Aoah (Acyloxyacyl hydrolase), Mus musculus

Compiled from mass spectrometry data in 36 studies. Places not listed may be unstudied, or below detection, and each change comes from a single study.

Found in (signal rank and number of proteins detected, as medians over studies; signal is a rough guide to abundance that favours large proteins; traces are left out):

  urine [rank 270 of 610 (4 studies, 190 to 360)]
  bone marrow inflammatory monocytes [rank 1600 of 6700 (1 study)]
  immortalized bone marrow-derived macrophages [rank 1200 of 3200 (2 studies, 1100 to 1200)]
  preosteoclasts [rank 1700 of 5600 (1 study)]
  mast cells [rank 2100 of 6600 (1 study)]
  bone marrow-derived macrophages [rank 2400 of 6100 (7 studies, 1100 to 4300)]
  Hoxb8-derived neutrophils [rank 2200 of 3900 (1 study)]
  pelvis [rank 2800 of 6100 (1 study)]
  kidney tubules [rank 2800 of 6100 (2 studies, 2600 to 3100)]
  forearm bone [rank 3000 of 6400 (1 study)]
  bone marrow neutrophils [rank 2700 of 4100 (2 studies, 2600 to 2700)]
  femur [rank 3300 of 6200 (1 study)]
  kidney [rank 3800 of 7100 (6 studies, 2900 to 4700)]
  blood myeloid cells [rank 3500 of 6000 (1 study)]
  IMG microglial cells [rank 4500 of 7700 (2 studies, 4100 to 5000)]
  MutuDC cells [rank 4400 of 6400 (1 study)]
  liver [rank 5900 of 11000 (1 study)]
  spinal cord macrophages [rank 5700 of 8400 (1 study)]
  brain [rank 7000 of 11000 (1 study)]

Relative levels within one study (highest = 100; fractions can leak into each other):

  kidney 100, liver 38, brain 25

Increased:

  Compound 27 Elovl1 inhibitor (5 days) vs vehicle — cytoplasmic fraction of bone marrow cells from INR leukemic mice co-cultured with bone marrow endothelial cells — 1.8-fold (n=3)
  day 4 neutrophils vs day 0 progenitors, control cells — neutrophils differentiated from mouse Hoxb8 cells for 4 days vs mouse Hoxb8 cell-derived progenitors, before differentiation — quantified only in d4 control (n=3)
  Pam3CSK4 priming then transfected Kdo2-lipid A vs untreated — immortalized bone-marrow-derived macrophages from mice — 10-fold (n=3)
  Pam3CSK4 priming then transfected lipid IVa vs untreated — immortalized bone-marrow-derived macrophages from mice — 8.3-fold (n=3)
  LPS (100 ng/ml, 24 h) vs untrained — macrophages differentiated in culture from mouse Hoxb8 progenitors with M-CSF — 2-fold (n=4)
  poly(I:C) (10 µg/ml, 24 h) vs untrained — macrophages differentiated in culture from mouse Hoxb8 progenitors with M-CSF — 1.9-fold (n=4)
  IL-4 vs untreated — cultured primary mouse mast cells — 1.6-fold (n=4)
  IgE and IL-4 vs untreated — cultured primary mouse mast cells — 1.7-fold (n=4)
  IL-4 and IL-33 vs untreated — cultured primary mouse mast cells — 1.5-fold (n=4)
  IgE, IL-4 and IL-33 vs untreated — cultured primary mouse mast cells — 1.6-fold (n=4)

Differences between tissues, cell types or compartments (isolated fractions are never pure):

  kidney vs brain — Mus musculus — 3.9-fold higher (n=2)